hmgA, Homogentisate 1,2-dioxygenase in Pseudomonas entomophila [Q1I500]

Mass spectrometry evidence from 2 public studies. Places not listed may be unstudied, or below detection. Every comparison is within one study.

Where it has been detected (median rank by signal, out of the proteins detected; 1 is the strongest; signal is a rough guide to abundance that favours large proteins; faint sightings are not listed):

cultured cells | rank 1200 of 3200 (1 study)
gut (Drosophila melanogaster with Pseudomonas entomophila) | rank 2000 of 4900 (1 study)

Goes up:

P. entomophila infection (16 h) vs uninfected, in dissected guts of adult female Drosophila melanogaster: quantified only in female 16 h infected (n=5)